# Tns3 Tensin-3, Mus musculus (entries 1 to 185 of 371)

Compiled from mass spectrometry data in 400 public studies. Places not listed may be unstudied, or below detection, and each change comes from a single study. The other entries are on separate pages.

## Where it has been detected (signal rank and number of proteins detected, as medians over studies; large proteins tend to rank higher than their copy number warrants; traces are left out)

- mesangial cells: rank 76 of 3500 (1 study)
- glomeruli: rank 130 of 9700 (1 study)
- kidney glomerulus: rank 290 of 8800 (1 study)
- osteoclasts: rank 400 of 3400 (1 study)
- liver endothelial cells: rank 440 of 4100 (1 study)
- glomerulus: rank 500 of 4200 (5 studies, 290 to 850)
- primary myoblasts: rank 650 of 5000 (2 studies, 320 to 980)
- glomerular endothelial cells: rank 610 of 4000 (1 study)
- lung tumor: rank 750 of 5500 (1 study)
- tendon: rank 590 of 3000 (2 studies, 220 to 960)
- podocytes: rank 840 of 5500 (2 studies, 490 to 1200)
- spinal cord neural stem cells: rank 850 of 5400 (1 study)
- tenocytes: rank 940 of 6200 (1 study)
- orthotopic ovarian tumor: rank 380 of 930 (1 study)
- pericytes: rank 960 of 5000 (1 study)
- astrocytes: rank 1100 of 6800 (2 studies, 940 to 1300)
- lung: rank 1000 of 5400 (20 studies, middle half 720 to 1200)
- flexor digitorum brevis muscle: rank 610 of 1700 (1 study)
- cardiac outflow tract: rank 1200 of 6200 (1 study)
- sciatic nerve: rank 1100 of 5500 (6 studies, 550 to 1600)
- Hoxb8 progenitor cells: rank 1100 of 4800 (1 study)
- B16-F10 cells: rank 1400 of 7400 (1 study)
- spleen: rank 1400 of 7000 (10 studies, middle half 1000 to 1800)
- cultured microglia: rank 1400 of 7000 (1 study)
- spinal cord macrophages: rank 1500 of 8400 (1 study)
- cortical thymic epithelial cells: rank 910 of 2900 (1 study)
- alveolar type 2 cells: rank 1000 of 3700 (1 study)
- liver sinusoidal endothelial cells: rank 1400 of 6500 (1 study)
- embryo head: rank 1500 of 7400 (1 study)
- pluripotent stem cells: rank 1400 of 7000 (1 study)
- muscle-tendon junction: rank 1000 of 3400 (1 study)
- lung fibroblasts: rank 1500 of 7100 (1 study)
- LM3 cells: rank 1400 of 5800 (1 study)
- bone marrow-derived macrophages: rank 1200 of 4300 (12 studies, middle half 790 to 1500)
- RAW264.7 cells: rank 1400 of 5300 (3 studies, 1400 to 1700)
- submandibular gland: rank 1200 of 3900 (1 study)
- NCU10K cells: rank 1200 of 3600 (1 study)
- IMG microglial cells: rank 1700 of 7700 (2 studies, 1500 to 1900)
- blastocyst: rank 1300 of 4200 (1 study)
- CLU177 cells: rank 1300 of 4100 (1 study)
- Hepa 1-6 cells: rank 1600 of 6100 (2 studies, 200 to 2900)
- pancreatic epithelial cells: rank 1500 of 5400 (1 study)
- sublingual gland: rank 1300 of 3900 (1 study)
- blood myeloid cells: rank 1600 of 6000 (1 study)
- skeletal muscle: rank 1200 of 3200 (4 studies, 1100 to 2400)
- extensor digitorum longus muscle: rank 850 of 1600 (1 study)
- Hoxb8-derived macrophages: rank 1500 of 5100 (2 studies, 1100 to 2000)
- midbrain: rank 1500 of 5100 (1 study)
- soleus muscle: rank 1200 of 3400 (2 studies, 830 to 1600)
- embryonic stem cells: rank 1500 of 5000 (25 studies, middle half 1000 to 2400)
- mast cells: rank 1700 of 6600 (1 study)
- dorsal root ganglion: rank 1900 of 7900 (3 studies, 1100 to 2200)
- gastruloids: rank 1500 of 5000 (1 study)
- small cell lung cancer cells: rank 1600 of 5700 (1 study)
- macrophages: rank 1600 of 5500 (2 studies, 1500 to 1800)
- cortical astrocytes: rank 1800 of 6500 (1 study)
- gonadal white adipocytes: rank 2000 of 7600 (1 study)
- AML cells: rank 1700 of 5600 (1 study)
- immortalized bone marrow-derived macrophages: rank 1500 of 4400 (5 studies, 1400 to 3500)
- microglia: rank 1800 of 6000 (9 studies, middle half 1600 to 2000)
- neural stem cells: rank 1500 of 4000 (1 study)
- muscle: rank 1400 of 3500 (1 study)
- ovary: rank 1900 of 6900 (2 studies, 1200 to 2600)
- preosteoclasts: rank 1800 of 5600 (1 study)
- fibroblasts: rank 1900 of 6400 (2 studies, 1100 to 2700)
- muscle stem cells: rank 1800 of 5900 (2 studies, 1100 to 2500)
- cortical cultures: rank 1600 of 4200 (1 study)
- aorta: rank 1600 of 4400 (3 studies, 1000 to 1900)
- bone marrow-derived macrophages (Mus musculus with Mycobacterium avium): rank 1100 of 2100 (1 study)
- embryonic fibroblasts: rank 1900 of 6400 (21 studies, middle half 1500 to 2200)
- BV-2 cells: rank 1900 of 6200 (3 studies, 1900 to 2600)
- stomach: rank 2200 of 7700 (3 studies, 1500 to 3100)
- CGR8 cells: rank 2000 of 6000 (1 study)
- mammary tumor cells: rank 1400 of 2700 (1 study)
- immortalized macrophages: rank 1500 of 3400 (2 studies, 1200 to 1900)
- C2C12 myotubes: rank 1600 of 3800 (3 studies, 1400 to 4200)
- intestine: rank 2300 of 7600 (3 studies, 2000 to 3200)
- Pfa1 cells: rank 1700 of 4100 (1 study)
- colon: rank 2400 of 7500 (5 studies, 870 to 4200)
- blood progenitor cells: rank 2500 of 8300 (1 study)
- splenic red pulp macrophages: rank 2200 of 6400 (1 study)
- pancreas: rank 2300 of 7000 (3 studies, 1900 to 2600)
- NIH-3T3 cells: rank 2000 of 5300 (6 studies, 1100 to 2600)
- peripheral nerve: rank 1500 of 2900 (1 study)
- 3T3-L1 adipocytes: rank 1500 of 3000 (1 study)
- colon (Mus musculus with Citrobacter rodentium): rank 1900 of 4700 (1 study)
- MutuDC cells: rank 2300 of 6400 (1 study)
- colon epithelial cells: rank 2400 of 6800 (3 studies, 1000 to 4100)
- fetal liver HSPCs: rank 1800 of 3800 (1 study)
- cecum: rank 1900 of 4200 (1 study)
- cortex: rank 2400 of 6700 (1 study)
- heart left ventricle: rank 1900 of 4200 (1 study)
- cortico-hippocampal neurons: rank 1800 of 3800 (1 study)
- cortical GFP-negative cells: rank 2100 of 4700 (1 study)
- C2C12 cells: rank 2400 of 6100 (2 studies, 2300 to 2400)
- large intestine: rank 2600 of 7300 (1 study)
- bone marrow monocytes: rank 2000 of 4100 (1 study)
- RAW264.7 cells (Mus musculus with Streptococcus suis): rank 1700 of 2800 (1 study)
- Hoxb8-derived neutrophils: rank 2000 of 3900 (1 study)
- Pfa1 embryonic fibroblasts: rank 1700 of 2800 (1 study)
- thoracic aorta: rank 2800 of 7900 (1 study)
- MEF cells: rank 2300 of 5100 (1 study)
- heart: rank 2400 of 5400 (6 studies, 860 to 4400)
- kidney: rank 2400 of 5800 (20 studies, middle half 2000 to 2700)
- iKras PDAC cells: rank 2300 of 5100 (1 study)
- cerebellum: rank 2500 of 6000 (7 studies, 970 to 3400)
- N9 microglia: rank 2600 of 6300 (1 study)
- spermatogonia: rank 2800 of 7300 (1 study)
- calvarial osteoblasts: rank 2300 of 4800 (1 study)
- MPC3 cells: rank 1700 of 2500 (1 study)
- thymus: rank 3000 of 7900 (2 studies)
- nucleus pulposus: rank 2200 of 4300 (1 study)
- retina: rank 2700 of 6100 (5 studies, 1800 to 4100)
- bEnd.3 cells: rank 2500 of 5300 (2 studies, 2000 to 3000)
- LLC cells: rank 2600 of 5500 (1 study)
- kidney medullary cells: rank 2300 of 4200 (1 study)
- mIMCD-3 cells: rank 2500 of 5100 (2 studies, 2200 to 2800)
- lineage-negative bone marrow cells: rank 2200 of 4000 (1 study)
- bone marrow: rank 3100 of 7600 (2 studies, 2600 to 3500)
- bone marrow inflammatory monocytes: rank 2900 of 6700 (1 study)
- J774A.1 cells: rank 2700 of 5900 (1 study)
- preMegE bone marrow progenitors: rank 2300 of 4200 (1 study)
- hepatocytes: rank 3100 of 7700 (2 studies, 2000 to 4200)
- left atrium: rank 2700 of 5500 (1 study)
- brain: rank 3000 of 6600 (21 studies, middle half 2400 to 3800)
- AML12 cells: rank 2400 of 4100 (3 studies, 2100 to 2800)
- spinal cord: rank 2200 of 3400 (4 studies, 2100 to 3800)
- visceral adipose tissue: rank 3000 of 6300 (2 studies, 1600 to 4500)
- hypothalamus: rank 3100 of 6300 (5 studies, 2700 to 4700)
- pancreatic cancer cells: rank 3300 of 7100 (1 study)
- liver: rank 3000 of 5900 (42 studies, middle half 2600 to 3400)
- somites: rank 3400 of 7500 (1 study)
- inhibitory forebrain neurons: rank 2400 of 3800 (1 study)
- BMA3.1A7 cells: rank 3000 of 5500 (1 study)
- spinal cord stem cell cultures: rank 2800 of 4900 (1 study)
- ileum: rank 3100 of 6100 (1 study)
- hippocampus: rank 3100 of 5900 (16 studies, middle half 2700 to 3700)
- proximal colon: rank 3100 of 5900 (1 study)
- intestinal crypts: rank 2500 of 3800 (2 studies, 2100 to 2800)
- head: rank 3100 of 5800 (1 study)
- preCFU-E bone marrow progenitors: rank 2700 of 4400 (1 study)
- right atrium: rank 3000 of 5500 (1 study)
- hematopoietic progenitor cells: rank 3300 of 6600 (1 study)
- gonadal adipose tissue: rank 3300 of 6400 (1 study)
- cortical neurons: rank 3500 of 6900 (1 study)
- skin fibroblasts: rank 3100 of 5400 (1 study)
- cortical cultures (Mus musculus with Human alphaherpesvirus 1): rank 2700 of 4100 (1 study)
- distal colon: rank 3200 of 6000 (1 study)
- brainstem: rank 3000 of 5000 (2 studies, 2000 to 4000)
- small intestine: rank 3300 of 6000 (2 studies, 2400 to 4200)
- intestinal organoids: rank 3100 of 5300 (2 studies, 2700 to 3500)
- pancreatic islets: rank 3900 of 8400 (3 studies, 3400 to 4500)
- cerebral cortex: rank 3500 of 6800 (5 studies, 3100 to 4400)
- thalamus: rank 4100 of 8800 (1 study)
- jejunum: rank 3800 of 7600 (2 studies, 3600 to 4000)
- subcutaneous adipose tissue: rank 3500 of 6200 (2 studies, 1700 to 5200)
- neural retina: rank 3500 of 6200 (2 studies, 2500 to 4400)
- epididymal white adipose tissue: rank 3500 of 6200 (3 studies, 1100 to 3800)
- Paneth cells (Mus musculus with Salmonella enterica): rank 3000 of 4600 (1 study)
- anterior presomitic mesoderm: rank 3900 of 7500 (1 study)
- ML-1 cells: rank 3800 of 7000 (1 study)
- posterior presomitic mesoderm: rank 3900 of 7400 (1 study)
- left ventricle: rank 3200 of 4900 (1 study)
- Paneth cells: rank 3100 of 4600 (1 study)
- forebrain: rank 4000 of 7600 (1 study)
- MH22a cells: rank 3700 of 6300 (1 study)
- brain endothelial cells: rank 3700 of 6400 (2 studies, 3100 to 4400)
- intestinal epithelial cells: rank 4000 of 7300 (1 study)
- dentate gyrus: rank 3200 of 4700 (1 study)
- MIN6 cells: rank 4300 of 8300 (1 study)
- E0771 cells: rank 3700 of 6000 (1 study)
- right ventricle: rank 3400 of 5100 (1 study)
- cancer-associated fibroblasts: rank 3600 of 5500 (1 study)
- lung adenocarcinoma cells: rank 3600 of 5500 (1 study)
- striatum: rank 3800 of 6100 (6 studies, 1600 to 5500)
- neocortex: rank 3500 of 5100 (1 study)
- colon epithelium (Mus musculus with Citrobacter rodentium): rank 3900 of 6300 (1 study)
- paw skin: rank 4100 of 6900 (2 studies, 3800 to 4400)
- embryo: rank 3700 of 5700 (1 study)
- kidney tubules: rank 3900 of 6100 (2 studies)
- CD4+ T cells: rank 4400 of 7100 (1 study)
- subcutaneous white adipose tissue: rank 4000 of 6100 (3 studies, 110 to 4400)
- hippocampal neurons: rank 4700 of 8000 (1 study)
- hepatoma cells: rank 4900 of 8600 (1 study)
- NSC-34 cells: rank 4200 of 6300 (1 study)